# Nisch (Nischarin), Rattus norvegicus

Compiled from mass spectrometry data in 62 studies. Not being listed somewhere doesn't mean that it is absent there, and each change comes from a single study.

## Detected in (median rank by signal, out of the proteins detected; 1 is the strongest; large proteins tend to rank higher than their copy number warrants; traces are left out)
  cultured neuronal cells [#360 of 6300 (1 study)]
  PC12 cells [#350 of 3600 (3 studies, 140 to 530)]
  frontal cortex [#1100 of 5800 (2 studies, 1100 to 1200)]
  neurointermediate lobe of pituitary [#1300 of 7400 (2 studies, 1200 to 1400)]
  heart primordium [#1300 of 7200 (1 study)]
  lateral septum [#980 of 3800 (1 study)]
  primitive heart tube [#1400 of 7100 (1 study)]
  nucleus accumbens [#1300 of 5900 (2 studies, 1100 to 1600)]
  INS-1 832/13 cells [#1100 of 3200 (1 study)]
  spinal cord [#1700 of 5500 (4 studies, 610 to 2300)]
  cardiac fibroblasts [#1300 of 2800 (1 study)]
  liver [#1600 of 4100 (3 studies, 1100 to 2700)]
  medial prefrontal cortex [#1600 of 4500 (1 study)]
  oligodendrocyte precursor cells [#1400 of 3400 (1 study)]
  hippocampus [#1700 of 4400 (9 studies, middle half 1600 to 1800)]
  medial amygdala [#1700 of 4500 (1 study)]
  cerebellum molecular layer [#2000 of 5100 (1 study)]
  cardiomyocytes [#1700 of 4000 (3 studies, 1400 to 2500)]
  left ventricle [#2200 of 5400 (1 study)]
  cortical neurons [#2000 of 4700 (1 study)]
  INS-1 cells [#2100 of 5000 (1 study)]
  visual cortex [#1300 of 1900 (1 study)]
  cerebellar white matter [#2100 of 4900 (1 study)]
  brain [#1700 of 3100 (6 studies, 490 to 2400)]
  right atrium [#2300 of 5700 (1 study)]
  astrocytes [#1900 of 3700 (1 study)]
  INS-1E cells [#3200 of 10000 (1 study)]
  left atrium [#2400 of 5600 (1 study)]
  lung [#2800 of 7600 (2 studies, 2700 to 2900)]
  neocortex [#1900 of 3300 (1 study)]
  right ventricle [#2400 of 5300 (1 study)]
  kidney [#2600 of 6200 (4 studies, 670 to 3200)]
  bone marrow mesenchymal stromal cells [#3000 of 7300 (1 study)]
  thymus [#2200 of 3800 (1 study)]
  RCS cells [#2100 of 3400 (1 study)]
  trigeminal ganglion [#2500 of 4800 (1 study)]
  Sertoli cells [#2500 of 4400 (1 study)]
  NR8383 cells [#3000 of 6000 (1 study)]
  heart [#2700 of 4600 (5 studies, 1800 to 3000)]
  heart left ventricle [#2500 of 3900 (1 study)]
  cerebral cortex [#2500 of 3900 (1 study)]
  spermatocytes [#2800 of 4300 (1 study)]
  kidney tubules [#3300 of 5900 (1 study)]
  glomerulus [#3700 of 6200 (1 study)]

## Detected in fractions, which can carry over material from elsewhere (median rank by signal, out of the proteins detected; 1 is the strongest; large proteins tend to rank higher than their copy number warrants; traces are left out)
  PC12 cells, culture medium [#210 of 1600 (2 studies, 170 to 250)]
  cultured neuronal cells, culture medium [#440 of 2900 (1 study)]
  frontal cortex, synaptosomes [#1300 of 6700 (1 study)]
  INS-1E cells, cytoplasm [#1800 of 6800 (1 study)]

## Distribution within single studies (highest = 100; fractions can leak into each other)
  fractions of INS-1E cells: cytoplasm 100, whole 44, nucleus 28, membranes 22

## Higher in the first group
  3 days of differentiation vs undifferentiated myoblasts [membrane-enriched fraction of rat L6 myoblast cell line differentiated into myotubes]: 1.4x (n=3)
  7-day myotubes vs undifferentiated myoblasts [membrane-enriched fraction of rat L6 myoblast cell line differentiated into myotubes]: 2.1x (n=3)

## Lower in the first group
  Torin1 vs untreated, wild type [rat RCS chondrosarcoma cells]: quantified only in WT (n=4)
  Torin1 vs untreated, Fam134a knockout [rat RCS chondrosarcoma cells]: 1.8x (n=4)
  Torin1 vs untreated, Fam134a/b/c triple knockout [rat RCS chondrosarcoma cells]: quantified only in FAM134 triple KO (n=4)

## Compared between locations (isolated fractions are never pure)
  cytoplasm vs total lysate [Rattus norvegicus INS-1E cells]: 1.7x higher (n=3)
  membrane fraction vs total lysate [Rattus norvegicus INS-1E cells]: 2.4x lower (n=3)
  nucleus vs total lysate [Rattus norvegicus INS-1E cells]: 1.6x lower (n=3)
  testis vs liver, both fresh frozen [Rattus norvegicus]: 3.4x higher (n=4)